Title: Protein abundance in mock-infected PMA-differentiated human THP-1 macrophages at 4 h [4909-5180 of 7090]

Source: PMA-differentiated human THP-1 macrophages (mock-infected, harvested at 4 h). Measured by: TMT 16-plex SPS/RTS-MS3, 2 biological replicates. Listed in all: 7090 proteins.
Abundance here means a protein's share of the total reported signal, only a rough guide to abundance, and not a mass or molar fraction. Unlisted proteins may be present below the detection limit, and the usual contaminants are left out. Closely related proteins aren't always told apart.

rank,gene,protein,abundance (ppm)
4909,TAPBP,Tapasin,38
4910,DIABLO,Diablo IAP-binding mitochondrial protein,38
4911,MAGED1,Melanoma-associated antigen D1,38
4912,TRMT10A,tRNA methyltransferase 10 homolog A,38
4913,NUDT1,Oxidized purine nucleoside triphosphate hydrolase,38
4914,GM2A,Ganglioside GM2 activator,38
4915,LILRB4,Leukocyte immunoglobulin-like receptor subfamily B member 4,38
4916,CGGBP1,CGG triplet repeat-binding protein 1,38
4917,NSMCE2,E3 SUMO-protein ligase NSE2,38
4918,MGST1,Microsomal glutathione S-transferase 1,38
4919,NAB1,NGFI-A-binding protein 1,38
4920,VPS72,Vacuolar protein sorting-associated protein 72 homolog,38
4921,CRTC3,CREB-regulated transcription coactivator 3,38
4922,POLRMT,"DNA-directed RNA polymerase, mitochondrial",38
4923,TBC1D9,TBC1 domain family member 9,38
4924,MSL1,Male-specific lethal 1 homolog,38
4925,UBN1,Ubinuclein-1,38
4926,TENT4B,Terminal nucleotidyltransferase 4B,38
4927,UQCRH,"Cytochrome b-c1 complex subunit 6, mitochondrial",38
4928,MSR1,Macrophage scavenger receptor types I and II,37
4929,KMT2C,Histone-lysine N-methyltransferase 2C,37
4930,UNC13B,Protein unc-13 homolog B,37
4931,CREG1,Protein CREG1,37
4932,LMAN2L,VIP36-like protein,37
4933,MOB4,MOB-like protein phocein,37
4934,ZDHHC5,Palmitoyltransferase ZDHHC5,37
4935,ZNF593,Zinc finger protein 593,37
4936,PALD1,Paladin,37
4937,PCIF1,mRNA (2'-O-methyladenosine-N(6)-)-methyltransferase,37
4938,SPRY2,Protein sprouty homolog 2,37
4939,FES,Tyrosine-protein kinase Fes/Fps,37
4940,TIMP3,Metalloproteinase inhibitor 3,37
4941,CUL7,Cullin-7,37
4942,SETD2,Histone-lysine N-methyltransferase SETD2,37
4943,MAP4K1,Mitogen-activated protein kinase kinase kinase kinase 1,37
4944,ASAP2,"Arf-GAP with SH3 domain, ANK repeat and PH domain-containing protein 2",37
4945,UXT,Protein UXT,37
4946,FICD,Protein adenylyltransferase FICD,37
4947,PTMA,Prothymosin alpha,37
4948,NPTN,Neuroplastin,37
4949,TSR2,Pre-rRNA-processing protein TSR2 homolog,37
4950,SNU13,NHP2-like protein 1,37
4951,RALGAPA2,Ral GTPase-activating protein subunit alpha-2,37
4952,NEDD4L,E3 ubiquitin-protein ligase NEDD4-like,37
4953,FBN2,Fibrillin-2,37
4954,SUPT20H,Transcription factor SPT20 homolog,37
4955,RBBP9,Serine hydrolase RBBP9,37
4956,ICA1,Islet cell autoantigen 1,37
4957,FTSJ1,tRNA (cytidine(32)/guanosine(34)-2'-O)-methyltransferase,37
4958,MED14,Mediator of RNA polymerase II transcription subunit 14,37
4959,GOSR2,Golgi SNAP receptor complex member 2,37
4960,UBQLN2,Ubiquilin-2,37
4961,MAFB,Transcription factor MafB,37
4962,RINL,Ras and Rab interactor-like protein,37
4963,NLRC4,NLR family CARD domain-containing protein 4,37
4964,PPP2R3A,Serine/threonine-protein phosphatase 2A regulatory subunit B'' subunit alpha,37
4965,FAM3A,Protein FAM3A,37
4966,SCML2,Sex comb on midleg-like protein 2,37
4967,ZNF277,Zinc finger protein 277,37
4968,XPO6,Exportin-6,37
4969,FECH,"Ferrochelatase, mitochondrial",37
4970,ANKRD50,Ankyrin repeat domain-containing protein 50,37
4971,CDK16,Cyclin-dependent kinase 16,37
4972,GXYLT1,Glucoside xylosyltransferase 1,37
4973,PLCB1,"1-phosphatidylinositol 4,5-bisphosphate phosphodiesterase beta-1",37
4974,FLNC,Filamin-C,37
4975,TADA3,Transcriptional adapter 3,37
4976,INPP1,Inositol polyphosphate 1-phosphatase,37
4977,ALKBH8,tRNA (carboxymethyluridine(34)-5-O)-methyltransferase ALKBH8,37
4978,RABL3,Rab-like protein 3,37
4979,FERRY3,Ferry endosomal RAB5 effector complex subunit 3,37
4980,YBEY,Endoribonuclease YbeY,37
4981,ABCA2,ATP-binding cassette sub-family A member 2,37
4982,FGFR1OP2,FGFR1 oncogene partner 2,37
4983,TTPAL,Alpha-tocopherol transfer protein-like,37
4984,GTF2A2,Transcription initiation factor IIA subunit 2,37
4985,MARK3,MAP/microtubule affinity-regulating kinase 3,37
4986,ZNF148,Zinc finger protein 148,37
4987,RPA2,Replication protein A 32 kDa subunit,37
4988,COPS7B,COP9 signalosome complex subunit 7b,37
4989,BSDC1,BSD domain-containing protein 1,37
4990,MRPL48,Large ribosomal subunit protein mL48,37
4991,SCIN,Scinderin,37
4992,DCSTAMP,Dendritic cell-specific transmembrane protein,37
4993,ATF3,Cyclic AMP-dependent transcription factor ATF-3,36
4994,TCF20,Transcription factor 20,36
4995,RPF1,Ribosome production factor 1,36
4996,SCLT1,Sodium channel and clathrin linker 1,36
4997,GSTCD,Glutathione S-transferase C-terminal domain-containing protein,36
4998,USP3,Ubiquitin carboxyl-terminal hydrolase 3,36
4999,FASTKD3,"FAST kinase domain-containing protein 3, mitochondrial",36
5000,PTDSS2,Phosphatidylserine synthase 2,36
5001,MRPL52,Large ribosomal subunit protein mL52,36
5002,MDP1,Magnesium-dependent phosphatase 1,36
5003,NSMCE3,Non-structural maintenance of chromosomes element 3 homolog,36
5004,RABEPK,Rab9 effector protein with kelch motifs,36
5005,MTMR8,"Phosphatidylinositol-3,5-bisphosphate 3-phosphatase MTMR8",36
5006,HDAC3,Histone deacetylase 3,36
5007,HSBP1,Heat shock factor-binding protein 1,36
5008,STX17,Syntaxin-17,36
5009,YTHDF1,YTH domain-containing family protein 1,36
5010,HRAS,GTPase HRas,36
5011,ZFP36L1,mRNA decay activator protein ZFP36L1,36
5012,CEBPD,CCAAT/enhancer-binding protein delta,36
5013,RNF34,E3 ubiquitin-protein ligase RNF34,36
5014,MT-ATP6,ATP synthase F(0) complex subunit a,36
5015,NDST1,Bifunctional heparan sulfate N-deacetylase/N-sulfotransferase 1,36
5016,RALGPS2,Ras-specific guanine nucleotide-releasing factor RalGPS2,36
5017,RAPH1,Ras-associated and pleckstrin homology domains-containing protein 1,36
5018,GSAP,Gamma-secretase-activating protein,36
5019,DHX33,ATP-dependent RNA helicase DHX33,36
5020,FNIP1,Folliculin-interacting protein 1,36
5021,GAMT,Guanidinoacetate N-methyltransferase,36
5022,MRPL54,Large ribosomal subunit protein mL54,36
5023,HDAC8,Histone deacetylase 8,36
5024,GATC,"Glutamyl-tRNA(Gln) amidotransferase subunit C, mitochondrial",36
5025,PTRH1,Peptidyl-tRNA hydrolase,36
5026,CCDC18,Coiled-coil domain-containing protein 18,36
5027,COX7A2L,"Cytochrome c oxidase subunit 7A2-like, mitochondrial",36
5028,PLEKHM1,Pleckstrin homology domain-containing family M member 1,36
5029,CD55,Complement decay-accelerating factor,36
5030,TIA1,Cytotoxic granule associated RNA binding protein TIA1,36
5031,ZNF217,Zinc finger protein 217,36
5032,SNRPE,Small nuclear ribonucleoprotein E,36
5033,UBL5,Ubiquitin-like protein 5,36
5034,LRP8,Low-density lipoprotein receptor-related protein 8,36
5035,NEDD8,Ubiquitin-like protein NEDD8,36
5036,MRPL22,Large ribosomal subunit protein uL22m,36
5037,AZU1,Azurocidin,36
5038,GIMAP2,GTPase IMAP family member 2,36
5039,POLR2I,DNA-directed RNA polymerase II subunit RPB9,36
5040,ARL6IP5,PRA1 family protein 3,36
5041,PLXNA3,Plexin-A3,36
5042,KIFC3,Kinesin-like protein KIFC3,35
5043,MAP2K7,Dual specificity mitogen-activated protein kinase kinase 7,35
5044,ENTPD4,Ectonucleoside triphosphate diphosphohydrolase 4,35
5045,PRKCA,Protein kinase C alpha type,35
5046,PISD,"Phosphatidylserine decarboxylase proenzyme, mitochondrial",35
5047,USP53,Ubiquitin carboxyl-terminal hydrolase 53,35
5048,IQGAP3,Ras GTPase-activating-like protein IQGAP3,35
5049,SUCO,SUN domain-containing ossification factor,35
5050,FAM20B,Glycosaminoglycan xylosylkinase,35
5051,RNF25,E3 ubiquitin-protein ligase RNF25,35
5052,IRAK1,Interleukin-1 receptor-associated kinase 1,35
5053,GBP2,Guanylate-binding protein 2,35
5054,WRN,Bifunctional 3'-5' exonuclease/ATP-dependent helicase WRN,35
5055,NOP14,Nucleolar protein 14,35
5056,PGM2L1,"Glucose 1,6-bisphosphate synthase",35
5057,OTUD6B,Deubiquitinase OTUD6B,35
5058,UBIAD1,UbiA prenyltransferase domain-containing protein 1,35
5059,SURF4,Surfeit locus protein 4,35
5060,FEZ2,Fasciculation and elongation protein zeta-2,35
5061,PPP1R2,Protein phosphatase inhibitor 2,35
5062,DYSF,Dysferlin,35
5063,ADO,2-aminoethanethiol dioxygenase,35
5064,SSU72,RNA polymerase II subunit A C-terminal domain phosphatase SSU72,35
5065,CCNT1,Cyclin-T1,35
5066,TIMM22,Mitochondrial import inner membrane translocase subunit Tim22,35
5067,EIF4ENIF1,Eukaryotic translation initiation factor 4E transporter,35
5068,TMX4,Thioredoxin-related transmembrane protein 4,35
5069,ZNG1A,Zinc-regulated GTPase metalloprotein activator 1A,35
5070,GPN1,GPN-loop GTPase 1,35
5071,ZDHHC20,Palmitoyltransferase ZDHHC20,35
5072,KLHL8,Kelch-like protein 8,35
5073,MED8,Mediator of RNA polymerase II transcription subunit 8,35
5074,MTFP1,Mitochondrial fission process protein 1,35
5075,TRMT61B,"tRNA (adenine(58)-N(1))-methyltransferase, mitochondrial",35
5076,SCRN3,Secernin-3,35
5077,SMG5,Nonsense-mediated mRNA decay factor SMG5,35
5078,EZH2,Histone-lysine N-methyltransferase EZH2,35
5079,JUN,Transcription factor Jun,35
5080,PPP3CC,Serine/threonine-protein phosphatase 2B catalytic subunit gamma isoform,35
5081,TNIP1,TNFAIP3-interacting protein 1,35
5082,NME1,Nucleoside diphosphate kinase A,35
5083,VRK2,Serine/threonine-protein kinase VRK2,35
5084,KATNB1,Katanin p80 WD40 repeat-containing subunit B1,35
5085,EI24,Etoposide-induced protein 2.4 homolog,35
5086,TRAPPC3,Trafficking protein particle complex subunit 3,35
5087,CD151,CD151 antigen,35
5088,TMEM11,"Transmembrane protein 11, mitochondrial",35
5089,CDC37L1,Hsp90 co-chaperone Cdc37-like 1,35
5090,CAMK2B,Calcium/calmodulin-dependent protein kinase type II subunit beta,35
5091,DAGLA,Diacylglycerol lipase-alpha,35
5092,ZBTB17,Zinc finger and BTB domain-containing protein 17,35
5093,TRIM5,Tripartite motif-containing protein 5,35
5094,INTS6L,Integrator complex subunit 6-like,35
5095,ARMC10,Armadillo repeat-containing protein 10,35
5096,ERO1B,ERO1-like protein beta,35
5097,PSMB9,Proteasome subunit beta type-9,34
5098,CNTLN,Centlein,34
5099,TBC1D4,TBC1 domain family member 4,34
5100,POGLUT1,Protein O-glucosyltransferase 1,34
5101,MPDU1,Mannose-P-dolichol utilization defect 1 protein,34
5102,RIC1,Guanine nucleotide exchange factor subunit RIC1,34
5103,MARCHF5,E3 ubiquitin-protein ligase MARCHF5,34
5104,ACAA1,"3-ketoacyl-CoA thiolase, peroxisomal",34
5105,KPNA2,Importin subunit alpha-1,34
5106,SPRED2,"Sprouty-related, EVH1 domain-containing protein 2",34
5107,RSBN1L,Lysine-specific demethylase RSBN1L,34
5108,NEMP1,Nuclear envelope integral membrane protein 1,34
5109,CPNE5,Copine-5,34
5110,GPCPD1,Glycerophosphocholine phosphodiesterase GPCPD1,34
5111,ENTR1,Endosome-associated-trafficking regulator 1,34
5112,MRPS15,Small ribosomal subunit protein uS15m,34
5113,RAD17,Cell cycle checkpoint protein RAD17,34
5114,ENOSF1,Mitochondrial enolase superfamily member 1,34
5115,TYW1,S-adenosyl-L-methionine-dependent tRNA 4-demethylwyosine synthase TYW1,34
5116,HSPA12A,Heat shock 70 kDa protein 12A,34
5117,PPL,Periplakin,34
5118,FOXJ3,Forkhead box protein J3,34
5119,GALNS,N-acetylgalactosamine-6-sulfatase,34
5120,RHOT1,Mitochondrial Rho GTPase 1,34
5121,NARS2,Asparaginyl-tRNA synthetase,34
5122,LYSMD1,LysM and putative peptidoglycan-binding domain-containing protein 1,34
5123,BLOC1S3,Biogenesis of lysosome-related organelles complex 1 subunit 3,34
5124,TIMM21,Mitochondrial import inner membrane translocase subunit Tim21,34
5125,SPRYD4,SPRY domain-containing protein 4,34
5126,TXNRD3,Thioredoxin reductase 3,34
5127,BCKDHB,"2-oxoisovalerate dehydrogenase subunit beta, mitochondrial",34
5128,HLA-B,"HLA class I histocompatibility antigen, B alpha chain",34
5129,PIPOX,Peroxisomal sarcosine oxidase,34
5130,CARHSP1,Calcium-regulated heat-stable protein 1,34
5131,FHL3,Four and a half LIM domains protein 3,34
5132,TRABD,TraB domain-containing protein,34
5133,KDM5D,Lysine-specific demethylase 5D,34
5134,PHLDA2,Pleckstrin homology-like domain family A member 2,34
5135,UBR7,Putative E3 ubiquitin-protein ligase UBR7,34
5136,CRY2,Cryptochrome-2,34
5137,WDR37,WD repeat-containing protein 37,34
5138,SFXN2,Sideroflexin-2,34
5139,TDG,G/T mismatch-specific thymine DNA glycosylase,34
5140,RAB3D,Ras-related protein Rab-3D,34
5141,PSMG3,Proteasome assembly chaperone 3,34
5142,PXK,PX domain-containing protein kinase-like protein,34
5143,ALKBH5,RNA demethylase ALKBH5,34
5144,VAMP2,Vesicle-associated membrane protein 2,33
5145,CD14,Monocyte differentiation antigen CD14,33
5146,TPST2,Protein-tyrosine sulfotransferase 2,33
5147,MED30,Mediator of RNA polymerase II transcription subunit 30,33
5148,MED16,Mediator of RNA polymerase II transcription subunit 16,33
5149,MAP1LC3B,Microtubule-associated protein 1 light chain 3 beta,33
5150,MRPL10,Large ribosomal subunit protein uL10m,33
5151,SPRYD7,SPRY domain-containing protein 7,33
5152,NECTIN3,Nectin-3,33
5153,GLRX5,"Glutaredoxin-related protein 5, mitochondrial",33
5154,ARPP19,cAMP-regulated phosphoprotein 19,33
5155,SRC,Proto-oncogene tyrosine-protein kinase Src,33
5156,PRKACA,cAMP-dependent protein kinase catalytic subunit alpha,33
5157,CACNA2D1,Voltage-dependent calcium channel subunit alpha-2/delta-1,33
5158,ASB1,Ankyrin repeat and SOCS box protein 1,33
5159,BRMS1,Breast cancer metastasis-suppressor 1,33
5160,NIPSNAP1,Protein NipSnap homolog 1,33
5161,ANKRD28,Serine/threonine-protein phosphatase 6 regulatory ankyrin repeat subunit A,33
5162,ZBTB1,Zinc finger and BTB domain-containing protein 1,33
5163,SELENOS,Selenoprotein S,33
5164,GOLGA7,Golgin subfamily A member 7,33
5165,B4GAT1,"Beta-1,4-glucuronyltransferase 1",33
5166,MBP,Myelin basic protein,33
5167,MAP3K6,Mitogen-activated protein kinase kinase kinase 6,33
5168,MANBA,Beta-mannosidase,33
5169,CEP170B,Centrosomal protein of 170 kDa protein B,33
5170,SENP3,Sentrin-specific protease 3,33
5171,RNF7,RING-box protein 2,33
5172,TIMM8A,Mitochondrial import inner membrane translocase subunit Tim8 A,33
5173,ENDOD1,Endonuclease domain-containing 1 protein,33
5174,GORASP1,Golgi reassembly-stacking protein 1,33
5175,RALA,Ras-related protein Ral-A,33
5176,MPHOSPH8,M-phase phosphoprotein 8,33
5177,ENPP4,Bis(5'-adenosyl)-triphosphatase ENPP4,33
5178,USP36,Ubiquitin carboxyl-terminal hydrolase 36,33
5179,AKAP7,A-kinase anchor protein 7 isoform gamma,33
5180,MRPS18B,Small ribosomal subunit protein mS40,33